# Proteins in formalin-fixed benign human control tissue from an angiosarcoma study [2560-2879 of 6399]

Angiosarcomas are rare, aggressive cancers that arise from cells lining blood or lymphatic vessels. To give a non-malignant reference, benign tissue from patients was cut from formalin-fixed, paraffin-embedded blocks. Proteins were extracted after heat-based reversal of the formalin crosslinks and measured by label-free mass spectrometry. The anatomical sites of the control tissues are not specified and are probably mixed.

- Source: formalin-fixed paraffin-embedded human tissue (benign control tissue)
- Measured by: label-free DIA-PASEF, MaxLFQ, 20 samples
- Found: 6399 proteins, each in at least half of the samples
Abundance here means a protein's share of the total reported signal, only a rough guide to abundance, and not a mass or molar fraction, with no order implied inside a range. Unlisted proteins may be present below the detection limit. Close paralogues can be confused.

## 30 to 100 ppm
- ABCB6 – ATP-binding cassette sub-family B member 6
- ABCD3 – ATP-binding cassette sub-family D member 3
- ABCF2 – ATP-binding cassette sub-family F member 2
- ABCF3 – ATP-binding cassette sub-family F member 3
- ACAD8 – Isobutyryl-CoA dehydrogenase, mitochondrial
- ACBD3 – Golgi resident protein GCP60
- ACSS2 – Acetyl-coenzyme A synthetase, cytoplasmic
- ACTR1B – Beta-centractin
- ADA – Adenosine deaminase
- ADPGK – ADP-dependent glucokinase
- ADPRS – ADP-ribosylhydrolase ARH3
- AGTRAP – Type-1 angiotensin II receptor-associated protein
- AIF1 – Allograft inflammatory factor 1
- ALDH4A1 – Delta-1-pyrroline-5-carboxylate dehydrogenase, mitochondrial
- AMPD3 – AMP deaminase 3
- ANO10 – Anoctamin-10
- ANO6 – Anoctamin-6
- AQP5 – Aquaporin-5
- AQR – RNA helicase aquarius
- ARHGAP4 – Rho GTPase-activating protein 4
- ARHGEF10L – Rho guanine nucleotide exchange factor 10-like protein
- ARHGEF6 – Rho guanine nucleotide exchange factor 6
- ARSB – Arylsulfatase B
- B3GLCT – Beta-1,3-glucosyltransferase
- BAG3 – BAG family molecular chaperone regulator 3
- BAZ1B – Tyrosine-protein kinase BAZ1B
- BRD4 – Bromodomain-containing protein 4
- CA5B – Carbonic anhydrase 5B, mitochondrial
- CASP7 – Caspase-7
- CBX5 – Chromobox protein homolog 5
- CCDC50 – Coiled-coil domain-containing protein 50
- CD33 – Myeloid cell surface antigen CD33
- CDK11B – Cyclin-dependent kinase 11B
- CDK4 – Cyclin-dependent kinase 4
- CEACAM6 – Cell adhesion molecule CEACAM6
- CFP – Properdin
- CHID1 – Chitinase domain-containing protein 1
- CHMP1A – Charged multivesicular body protein 1a
- CIAO1 – Probable cytosolic iron-sulfur protein assembly protein CIAO1
- CKAP5 – Cytoskeleton-associated protein 5
- CKM – Creatine kinase M-type
- CLPB – Mitochondrial disaggregase
- CNOT1 – CCR4-NOT transcription complex subunit 1
- CNOT3 – CCR4-NOT transcription complex subunit 3
- CNPY2 – Protein canopy homolog 2
- CNRIP1 – CB1 cannabinoid receptor-interacting protein 1
- CNTNAP1 – Contactin-associated protein 1
- COL11A1 – Collagen alpha-1(XI) chain
- COL21A1 – Collagen alpha-1(XXI) chain
- COMMD4 – COMM domain-containing protein 4
- COPG2 – Coatomer subunit gamma-2
- COQ6 – Ubiquinone biosynthesis monooxygenase COQ6, mitochondrial
- CPN2 – Carboxypeptidase N subunit 2
- CPSF3 – Cleavage and polyadenylation specificity factor subunit 3
- CPSF7 – Cleavage and polyadenylation specificity factor subunit 7
- CPT2 – Carnitine O-palmitoyltransferase 2, mitochondrial
- CREB1 – Cyclic AMP-responsive element-binding protein 1
- CSTF1 – Cleavage stimulation factor subunit 1
- CUL2 – Cullin-2
- CWC15 – Spliceosome-associated protein CWC15 homolog
- CXCL12 – Stromal cell-derived factor 1
- CYTH1 – Cytohesin-1
- DCAF8 – DDB1- and CUL4-associated factor 8
- DCD – Dermcidin
- DDB2 – DNA damage-binding protein 2
- DDX27 – Probable ATP-dependent RNA helicase DDX27
- DDX54 – ATP-dependent RNA helicase DDX54
- DHRS1 – Dehydrogenase/reductase SDR family member 1
- DNAJB2 – DnaJ homolog subfamily B member 2
- DNAJB4 – DnaJ homolog subfamily B member 4
- DNM1 – Dynamin-1
- DOCK1 – Dedicator of cytokinesis protein 1
- EHBP1L1 – EH domain-binding protein 1-like protein 1
- EIF1 – Eukaryotic translation initiation factor 1
- EIF2A – Eukaryotic translation initiation factor 2A
- ELF1 – ETS-related transcription factor Elf-1
- ELMO2 – Engulfment and cell motility protein 2
- ELOC – Elongin-C
- ELP3 – Elongator complex protein 3
- EMC2 – ER membrane protein complex subunit 2
- EMC7 – Endoplasmic reticulum membrane protein complex subunit 7
- EML1 – Echinoderm microtubule-associated protein-like 1
- EML3 – Echinoderm microtubule-associated protein-like 3
- EPHB4 – Ephrin type-B receptor 4
- EPS8L2 – Epidermal growth factor receptor kinase substrate 8-like protein 2
- ERMP1 – Endoplasmic reticulum metallopeptidase 1
- EVL – Ena/VASP-like protein
- EXOC1 – Exocyst complex component 1
- EXOC5 – Exocyst complex component 5
- EXOC7 – Exocyst complex component 7
- EXOSC2 – Exosome complex component RRP4
- EXOSC4 – Exosome complex component RRP41
- FAM98A – Protein FAM98A
- FBXO22 – F-box only protein 22
- FCGBP – IgGFc-binding protein
- FKBP15 – FK506-binding protein 15
- FKBP8 – Peptidyl-prolyl cis-trans isomerase FKBP8
- FNDC3B – Fibronectin type III domain-containing protein 3B
- GAB1 – GRB2-associated-binding protein 1
- GALK2 – N-acetylgalactosamine kinase
- GALNT1 – Polypeptide N-acetylgalactosaminyltransferase 1
- GATM – Glycine amidinotransferase, mitochondrial
- GBF1 – Golgi-specific brefeldin A-resistance guanine nucleotide exchange factor 1
- GGH – Gamma-glutamyl hydrolase
- GHDC – GH3 domain-containing protein
- GIGYF2 – GRB10-interacting GYF protein 2
- GIPC1 – PDZ domain-containing protein GIPC1
- GIT2 – ARF GTPase-activating protein GIT2
- GLB1 – Beta-galactosidase
- GLRX – Glutaredoxin-1
- GLYR1 – Cytokine-like nuclear factor N-PAC
- GNPDA2 – Glucosamine-6-phosphate deaminase 2
- GOLGA7 – Golgin subfamily A member 7
- GOLIM4 – Golgi integral membrane protein 4
- GP1BA – Platelet glycoprotein Ib alpha chain
- GRK2 – Beta-adrenergic receptor kinase 1
- GSK3B – Glycogen synthase kinase-3 beta
- HDGFL2 – Hepatoma-derived growth factor-related protein 2
- HDGFL3 – Hepatoma-derived growth factor-related protein 3
- HINT2 – Adenosine 5'-monophosphoramidase HINT2
- HLA-DQB1 – HLA class II histocompatibility antigen, DQ beta 1 chain
- HLA-E – HLA class I histocompatibility antigen, alpha chain E
- HMCN2 – Hemicentin-2
- HMOX2 – Heme oxygenase 2
- HSPBP1 – Hsp70-binding protein 1
- HTRA2 – Serine protease HTRA2, mitochondrial
- HTT – Huntingtin
- ICAM1 – Intercellular adhesion molecule 1
- ICAM3 – Intercellular adhesion molecule 3
- IFIT5 – Interferon-induced protein with tetratricopeptide repeats 5
- IGFBP3 – Insulin-like growth factor-binding protein 3
- IGFBP6 – Insulin-like growth factor-binding protein 6
- IGHV1-2 – Immunoglobulin heavy variable 1-2
- IGLV3-9 – Immunoglobulin lambda variable 3-9
- IL18 – Interleukin-18
- IL4I1 – L-amino-acid oxidase
- INTS8 – Integrator complex subunit 8
- ITGA2 – Integrin alpha-2
- ITGB4 – Integrin beta-4
- ITPA – Inosine triphosphate pyrophosphatase
- ITPR1 – Inositol 1,4,5-trisphosphate-gated calcium channel ITPR1
- ITSN1 – Intersectin-1
- JAM3 – Junctional adhesion molecule C
- KGD4 – Alpha-ketoglutarate dehydrogenase component 4
- KRT73 – Keratin, type II cytoskeletal 73
- KYAT3 – Kynurenine--oxoglutarate transaminase 3
- LACTB2 – Endoribonuclease LACTB2
- LCMT1 – Leucine carboxyl methyltransferase 1
- LCP2 – Lymphocyte cytosolic protein 2
- LDB3 – LIM domain-binding protein 3
- LIG3 – DNA ligase 3
- LIPA – Lysosomal acid lipase/cholesteryl ester hydrolase
- LIPE – Hormone-sensitive lipase
- LPCAT3 – Lysophospholipid acyltransferase 5
- LRRC40 – Leucine-rich repeat-containing protein 40
- LSM1 – U6 snRNA-associated Sm-like protein LSm1
- LSM12 – Protein LSM12
- LSP1 – Lymphocyte-specific protein 1
- LYPLA2 – Acyl-protein thioesterase 2
- M6PR – Cation-dependent mannose-6-phosphate receptor
- MACROD1 – ADP-ribose glycohydrolase MACROD1
- MAN1C1 – Mannosyl-oligosaccharide 1,2-alpha-mannosidase IC
- MAN2B1 – Lysosomal alpha-mannosidase
- MAN2C1 – Alpha-mannosidase 2C1
- MANF – Mesencephalic astrocyte-derived neurotrophic factor
- MARS1 – Methionine--tRNA ligase, cytoplasmic
- MECR – Enoyl-[acyl-carrier-protein] reductase, mitochondrial
- MGLL – Monoglyceride lipase
- MGP – Matrix Gla protein
- MMUT – Methylmalonyl-CoA mutase, mitochondrial
- MOB4 – MOB-like protein phocein
- MPRIP – Myosin phosphatase Rho-interacting protein
- MRI1 – Methylthioribose-1-phosphate isomerase
- MRPL17 – Large ribosomal subunit protein bL17m
- MRPL9 – Large ribosomal subunit protein bL9m
- MRPS22 – Small ribosomal subunit protein mS22
- MRPS23 – Small ribosomal subunit protein mS23
- MRPS9 – Small ribosomal subunit protein uS9m
- MYBBP1A – Myb-binding protein 1A
- MYO1G – Unconventional myosin-Ig
- NAA10 – N-alpha-acetyltransferase 10
- NARS2 – Asparaginyl-tRNA synthetase
- NAXD – ATP-dependent (S)-NAD(P)H-hydrate dehydratase
- NAXE – NAD(P)H-hydrate epimerase
- NCBP1 – Nuclear cap-binding protein subunit 1
- NCOA5 – Nuclear receptor coactivator 5
- NDUFS4 – NADH dehydrogenase [ubiquinone] iron-sulfur protein 4, mitochondrial
- NECTIN2 – Nectin-2
- NENF – Neudesin
- NFIX – Nuclear factor 1 X-type
- NOL9 – Polynucleotide 5'-hydroxyl-kinase NOL9
- NOLC1 – Nucleolar and coiled-body phosphoprotein 1
- NTMT1 – N-terminal Xaa-Pro-Lys N-methyltransferase 1
- NUCB2 – Nucleobindin-2
- NUP133 – Nuclear pore complex protein Nup133
- NUP160 – Nuclear pore complex protein Nup160
- NUP214 – Nuclear pore complex protein Nup214
- NUP54 – Nucleoporin p54
- NUP85 – Nuclear pore complex protein Nup85
- NXF1 – Nuclear RNA export factor 1
- PADI4 – Protein-arginine deiminase type-4
- PAPSS1 – Bifunctional 3'-phosphoadenosine 5'-phosphosulfate synthase 1
- PDP1 – [Pyruvate dehydrogenase [acetyl-transferring]]-phosphatase 1, mitochondrial
- PDS5A – Sister chromatid cohesion protein PDS5 homolog A
- PDS5B – Sister chromatid cohesion protein PDS5 homolog B
- PFDN1 – Prefoldin subunit 1
- PGGT1B – Geranylgeranyl transferase type-1 subunit beta
- PHF5A – PHD finger-like domain-containing protein 5A
- PIP5K1C – Phosphatidylinositol 4-phosphate 5-kinase type-1 gamma
- PIR – Pirin
- PKN1 – Serine/threonine-protein kinase N1
- PLCD1 – 1-phosphatidylinositol 4,5-bisphosphate phosphodiesterase delta-1
- PLEKHF2 – Pleckstrin homology domain-containing family F member 2
- POFUT2 – GDP-fucose protein O-fucosyltransferase 2
- POLR1C – DNA-directed RNA polymerases I and III subunit RPAC1
- PON2 – Serum paraoxonase/arylesterase 2
- PON3 – Serum paraoxonase/lactonase 3
- PPFIBP1 – Liprin-beta-1
- PPIP5K2 – Inositol hexakisphosphate and diphosphoinositol-pentakisphosphate kinase 2
- PPP1R12C – Protein phosphatase 1 regulatory subunit 12C
- PPP5C – Serine/threonine-protein phosphatase 5
- PRKCD – Protein kinase C delta type
- PRKRA – Interferon-inducible double-stranded RNA-dependent protein kinase activator A
- PRNP – Major prion protein
- PSME3 – Proteasome activator complex subunit 3
- PTPN1 – Tyrosine-protein phosphatase non-receptor type 1
- PTPN12 – Tyrosine-protein phosphatase non-receptor type 12
- PTX3 – Pentraxin-related protein PTX3
- PYCR3 – Pyrroline-5-carboxylate reductase 3
- QTRT1 – Queuine tRNA-ribosyltransferase catalytic subunit 1
- RAB33B – Ras-related protein Rab-33B
- RAB34 – Ras-related protein Rab-34
- RAP2C – Ras-related protein Rap-2c
- RBBP5 – Retinoblastoma-binding protein 5
- RECK – Reversion-inducing cysteine-rich protein with Kazal motifs
- RETSAT – All-trans-retinol 13,14-reductase
- RHCE/RHD – Blood group Rh(CE) polypeptide
- RHOT2 – Mitochondrial Rho GTPase 2
- RP2 – Protein XRP2
- RPA3 – Replication protein A 14 kDa subunit
- RRP9 – U3 small nucleolar RNA-interacting protein 2
- RRS1 – Ribosome biogenesis regulatory protein homolog
- RUSF1 – RUS family member 1
- SAFB2 – Scaffold attachment factor B2
- SEC24A – Protein transport protein Sec24A
- SEC63 – Translocation protein SEC63 homolog
- SEPTIN5 – Septin-5
- SETD7 – Histone-lysine N-methyltransferase SETD7
- SHMT1 – Serine hydroxymethyltransferase, cytosolic
- SKIC3 – Superkiller complex protein 3
- SLC25A10 – Mitochondrial dicarboxylate carrier
- SLC25A22 – Mitochondrial glutamate carrier 1
- SLC35A4 – SLC35A4 upstream open reading frame protein
- SLC3A2 – Amino acid transporter heavy chain SLC3A2
- SLC43A3 – Equilibrative nucleobase transporter 1
- SMARCE1 – SWI/SNF-related matrix-associated actin-dependent regulator of chromatin subfamily E member 1
- SMCHD1 – Structural maintenance of chromosomes flexible hinge domain-containing protein 1
- SMS – Spermine synthase
- SNCA – Alpha-synuclein
- SNX24 – Sorting nexin-24
- SPATA20 – Spermatogenesis-associated protein 20
- SPATS2L – SPATS2-like protein
- SQSTM1 – Sequestosome-1
- SRSF10 – Serine/arginine-rich splicing factor 10
- STAG2 – Cohesin subunit SA-2
- STAT2 – Signal transducer and activator of transcription 2
- STAT6 – Signal transducer and activator of transcription 6
- STK4 – Serine/threonine-protein kinase 4
- STRN – Striatin
- STX8 – Syntaxin-8
- SUMF2 – Inactive C-alpha-formylglycine-generating enzyme 2
- SUOX – Sulfite oxidase, mitochondrial
- TANGO2 – Transport and Golgi organization protein 2 homolog
- TAX1BP3 – Tax1-binding protein 3
- TBC1D22A – TBC1 domain family member 22A
- TCIRG1 – V-type proton ATPase 116 kDa subunit a 3
- TECTA – Alpha-tectorin
- THOC1 – THO complex subunit 1
- THUMPD3 – tRNA (guanine(6)-N(2))-methyltransferase THUMP3
- TIMM50 – Mitochondrial import inner membrane translocase subunit TIM50
- TIPRL – TIP41-like protein
- TM9SF3 – Transmembrane 9 superfamily member 3
- TMBIM1 – Protein lifeguard 3
- TMEM11 – Transmembrane protein 11, mitochondrial
- TMEM214 – Transmembrane protein 214
- TMEM263 – Transmembrane protein 263
- TMEM30A – Cell cycle control protein 50A
- TNPO3 – Transportin-3
- TNS3 – Tensin-3
- TOLLIP – Toll-interacting protein
- TOMM40 – Mitochondrial import receptor subunit TOM40 homolog
- TRADD – Tumor necrosis factor receptor type 1-associated DEATH domain protein
- TRAPPC5 – Trafficking protein particle complex subunit 5
- TRNT1 – CCA tRNA nucleotidyltransferase 1, mitochondrial
- TTC1 – Tetratricopeptide repeat protein 1
- UBA7 – Ubiquitin-like modifier-activating enzyme 7
- UBE2E2 – Ubiquitin-conjugating enzyme E2 E2
- UBQLN2 – Ubiquilin-2
- USE1 – Vesicle transport protein USE1
- USP39 – Ubiquitin carboxyl-terminal hydrolase 39
- USP8 – Ubiquitin carboxyl-terminal hydrolase 8
- UVRAG – UV radiation resistance-associated gene protein
- VAC14 – Protein VAC14 homolog
- VAMP7 – Vesicle-associated membrane protein 7
- VAPB – Vesicle-associated membrane protein-associated protein B/C
- VPS16 – Vacuolar protein sorting-associated protein 16 homolog
- VPS26C – Vacuolar protein sorting-associated protein 26C
- VPS45 – Vacuolar protein sorting-associated protein 45
- WASH3P/WASH2P – Putative WAS protein family homolog 3
- WASL – Actin nucleation-promoting factor WASL
- WDR11 – WD repeat-containing protein 11
- WDR37 – WD repeat-containing protein 37
- WFS1 – Wolframin
- XPOT – Exportin-T
- YAP1 – Transcriptional coactivator YAP1
- YOD1 – Ubiquitin thioesterase OTU1
- ZC3HAV1L – Zinc finger CCCH-type antiviral protein 1-like
- ZFR – Zinc finger RNA-binding protein
- ZFYVE16 – Zinc finger FYVE domain-containing protein 16
- ZNF512 – Zinc finger protein 512